Title: Salivary gland proteins of avirulent PS01 versus virulent N116 pea aphid clones

Salivary glands were dissected from adult pea aphids of two clones reared on broad bean and compared by label-free proteomics. PS01, a pea-adapted biotype, is avirulent on Medicago truncatula carrying the RAP1 resistance locus. N116, an alfalfa-adapted biotype, is virulent on those plants. Salivary gland proteins include candidate effectors that are secreted into the host and may decide whether the plant's resistance is triggered.

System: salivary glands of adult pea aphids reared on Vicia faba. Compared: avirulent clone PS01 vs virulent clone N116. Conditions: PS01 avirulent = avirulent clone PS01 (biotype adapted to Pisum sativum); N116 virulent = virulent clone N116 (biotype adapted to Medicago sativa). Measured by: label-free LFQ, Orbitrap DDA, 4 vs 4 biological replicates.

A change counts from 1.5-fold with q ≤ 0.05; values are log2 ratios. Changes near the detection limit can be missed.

Of 1483 proteins compared, 34 were higher and 40 lower in “PS01 avirulent” than in “N116 virulent”.

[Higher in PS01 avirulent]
{"gene_or_accession": "ACPISUM_004331-T1", "name": "prostatic spermine-binding protein", "log2_ratio": "+3.1"}
{"gene_or_accession": "ACPISUM_020816-T1", "name": "peroxidase-like isoform X1", "log2_ratio": "+2.9"}
{"gene_or_accession": "ACPISUM_028967-T1", "name": "aminopeptidase N", "log2_ratio": "+2.1"}
{"gene_or_accession": "ACPISUM_029674-T1", "name": "aminopeptidase N", "log2_ratio": "+1.9"}
{"gene_or_accession": "ACPISUM_008664-T1", "name": "uncharacterized protein LOC100570454", "log2_ratio": "+1.9"}
{"gene_or_accession": "ACPISUM_011508-T1", "name": "uncharacterized protein LOC100159063 precursor", "log2_ratio": "+1.9"}
{"gene_or_accession": "ACPISUM_020143-T1", "name": "", "log2_ratio": "+1.8"}
{"gene_or_accession": "ACPISUM_023218-T1", "name": "myb-like protein X isoform X2", "log2_ratio": "+1.7"}
{"gene_or_accession": "ACPISUM_021751-T1", "name": "glyoxylate reductase/hydroxypyruvate reductase-like", "log2_ratio": "+1.7"}
{"gene_or_accession": "ACPISUM_012893-T1", "name": "uncharacterized protein LOC100162171 isoform X1", "log2_ratio": "+1.6"}
{"gene_or_accession": "ACPISUM_021144-T1", "name": "adenylate cyclase, terminal-differentiation specific", "log2_ratio": "+1.6"}
{"gene_or_accession": "ACPISUM_024729-T1", "name": "uncharacterized protein LOC100159087 precursor", "log2_ratio": "+1.6"}
{"gene_or_accession": "ACPISUM_021545-T1", "name": "aminopeptidase N", "log2_ratio": "+1.5"}
{"gene_or_accession": "ACPISUM_024873-T2", "name": "uncharacterized protein LOC100160421 precursor", "log2_ratio": "+1.4"}
{"gene_or_accession": "ACPISUM_008275-T1", "name": "protein PFC0760c isoform X2", "log2_ratio": "+1.4"}
{"gene_or_accession": "ACPISUM_007018-T1", "name": "acid trehalase", "log2_ratio": "+1.3"}
{"gene_or_accession": "ACPISUM_016438-T1", "name": "reticulocalbin-2", "log2_ratio": "+1.1"}
{"gene_or_accession": "ACPISUM_004366-T1", "name": "uncharacterized protein LOC100166422 precursor", "log2_ratio": "+1.1"}
{"gene_or_accession": "ACPISUM_020227-T2", "name": "uncharacterized protein LOC100569633", "log2_ratio": "+1.1"}
{"gene_or_accession": "ACPISUM_022933-T1", "name": "major facilitator superfamily domain-containing protein 6", "log2_ratio": "+1.1"}
{"gene_or_accession": "ACPISUM_015177-T1", "name": "apolipophorins", "log2_ratio": "+1.0"}
{"gene_or_accession": "ACPISUM_017858-T1", "name": "aminopeptidase N-like", "log2_ratio": "+1.0"}
{"gene_or_accession": "ACPISUM_017222-T1", "name": "thioredoxin domain-containing protein", "log2_ratio": "+0.8"}
{"gene_or_accession": "ACPISUM_019346-T1", "name": "17-beta-hydroxysteroid dehydrogenase 13-like", "log2_ratio": "+0.8"}
{"gene_or_accession": "ACPISUM_021262-T1", "name": "eukaryotic translation initiation factor 4 gamma-like isoform X2", "log2_ratio": "+0.8"}
{"gene_or_accession": "ACPISUM_007487-T1", "name": "uncharacterized protein LOC100160601 precursor", "log2_ratio": "+0.7"}
{"gene_or_accession": "ACPISUM_007768-T1", "name": "leucine-rich repeat-containing protein 59", "log2_ratio": "+0.7"}
{"gene_or_accession": "ACPISUM_020817-T1", "name": "peroxidase-like isoform X1", "log2_ratio": "+0.7"}

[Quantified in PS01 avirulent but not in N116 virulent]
{"gene_or_accession": "ACPISUM_007394-T1", "protein": "uncharacterized protein LOC100572241", "replicates_detected": "4/4"}
{"gene_or_accession": "ACPISUM_005630-T1", "protein": "developmentally-regulated protein kinase 1", "replicates_detected": "4/4"}
{"gene_or_accession": "ACPISUM_007714-T1", "protein": "uncharacterized protein LOC100534636 precursor", "replicates_detected": "4/4"}
{"gene_or_accession": "ACPISUM_019160-T1", "protein": "glutathione S-transferase 1-1-like", "replicates_detected": "4/4"}
{"gene_or_accession": "ACPISUM_001883-T1", "protein": "glutathione S-transferase D7-like", "replicates_detected": "4/4"}
{"gene_or_accession": "ACPISUM_019870-T1", "protein": "peroxidasin homolog", "replicates_detected": "4/4"}

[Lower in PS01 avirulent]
{"id": "ACPISUM_021795-T1", "protein_name": "venom carboxylesterase-6-like isoform X1", "log2_ratio": -3.8}
{"id": "ACPISUM_005442-T1", "protein_name": "uncharacterized protein LOC100160261", "log2_ratio": -3.1}
{"id": "ACPISUM_010716-T1", "protein_name": "peroxidasin homolog", "log2_ratio": -2.4}
{"id": "ACPISUM_029759-T1", "protein_name": "uncharacterized protein LOC107883839", "log2_ratio": -2.0}
{"id": "ACPISUM_013187-T1", "protein_name": "", "log2_ratio": -1.8}
{"id": "ACPISUM_008730-T1", "protein_name": "omega-amidase NIT2", "log2_ratio": -1.7}
{"id": "ACPISUM_015097-T1", "protein_name": "uncharacterized protein LOC103309664, partial", "log2_ratio": -1.6}
{"id": "ACPISUM_008729-T1", "protein_name": "omega-amidase NIT2-like", "log2_ratio": -1.6}
{"id": "ACPISUM_016526-T1", "protein_name": "OS-D-like protein, OS-D1", "log2_ratio": -1.3}
{"id": "ACPISUM_010480-T1", "protein_name": "odorant binding protein 3", "log2_ratio": -1.3}
{"id": "ACPISUM_021770-T1", "protein_name": "gelsolin-like isoform X1", "log2_ratio": -1.2}
{"id": "ACPISUM_008374-T1", "protein_name": "angiotensin-converting enzyme", "log2_ratio": -1.0}
{"id": "ACPISUM_005016-T1", "protein_name": "serine protease inhibitor 4, serpin-4-like isoform X4", "log2_ratio": -1.0}
{"id": "ACPISUM_010588-T1", "protein_name": "endocuticle structural glycoprotein SgAbd-4-like", "log2_ratio": -0.9}
{"id": "ACPISUM_007236-T1", "protein_name": "uncharacterized protein LOC100163734 precursor", "log2_ratio": -0.9}
{"id": "ACPISUM_010653-T1", "protein_name": "leucine-rich repeats and immunoglobulin-like domains protein 1", "log2_ratio": -0.8}

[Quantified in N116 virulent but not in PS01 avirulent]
{"id": "ACPISUM_015393-T1", "name": "developmentally-regulated protein kinase 1", "replicates_detected": "4/4"}
{"id": "ACPISUM_029783-T1", "name": "uncharacterized protein LOC100573424", "replicates_detected": "4/4"}
{"id": "ACPISUM_009259-T1", "name": "aminopeptidase N isoform X1", "replicates_detected": "4/4"}
{"id": "ACPISUM_008675-T1", "name": "uncharacterized protein LOC100162547 precursor", "replicates_detected": "4/4"}
{"id": "ACPISUM_005699-T1", "name": "aminopeptidase N isoform X1", "replicates_detected": "4/4"}
{"id": "ACPISUM_017388-T1", "name": "uncharacterized protein LOC103309964", "replicates_detected": "4/4"}
{"id": "ACPISUM_003551-T1", "name": "uncharacterized protein LOC100534636 precursor", "replicates_detected": "4/4"}
{"id": "ACPISUM_011523-T1", "name": "", "replicates_detected": "4/4"}
{"id": "ACPISUM_025168-T1", "name": "aminopeptidase N isoform X1", "replicates_detected": "4/4"}
{"id": "ACPISUM_009099-T1", "name": "uncharacterized protein LOC112598674 isoform X1", "replicates_detected": "4/4"}
{"id": "ACPISUM_013185-T1", "name": "uncharacterized protein LOC100302479", "replicates_detected": "4/4"}
{"id": "ACPISUM_016519-T1", "name": "uncharacterized protein LOC100573156", "replicates_detected": "4/4"}
{"id": "ACPISUM_015652-T1", "name": "uncharacterized protein LOC100167115", "replicates_detected": "4/4"}
{"id": "ACPISUM_007368-T1", "name": "leucine-rich repeats and immunoglobulin-like domains protein 1", "replicates_detected": "4/4"}
{"id": "ACPISUM_023906-T1", "name": "Apoptosis inducing protein", "replicates_detected": "4/4"}
{"id": "ACPISUM_006496-T1", "name": "mannose-1-phosphate guanyltransferase alpha-A isoform X1", "replicates_detected": "4/4"}
{"id": "ACPISUM_021565-T1", "name": "", "replicates_detected": "4/4"}
{"id": "ACPISUM_011842-T1", "name": "paxillin-like isoform X3", "replicates_detected": "4/4"}
{"id": "ACPISUM_003591-T1", "name": "neurogenic locus notch homolog protein 1 isoform X1", "replicates_detected": "4/4"}
{"id": "ACPISUM_023321-T1", "name": "papain inhibitor-like", "replicates_detected": "4/4"}
{"id": "ACPISUM_015567-T1", "name": "protein kinase C", "replicates_detected": "4/4"}
{"id": "ACPISUM_002095-T1", "name": "lachesin", "replicates_detected": "4/4"}
{"id": "ACPISUM_011461-T1", "name": "pupal cuticle protein 27-like", "replicates_detected": "4/4"}
{"id": "ACPISUM_008364-T1", "name": "cubilin", "replicates_detected": "4/4"}

Aminopeptidase N family members change in both directions, with some higher in PS01 and others detected only in N116. This reflects how diversified this metalloprotease family is between biotypes. Because the two clones are genetically divergent biotypes, most differences probably reflect genetic background rather than virulence itself; a protein seen only in one clone may also be a sequence variant whose peptides do not match the reference.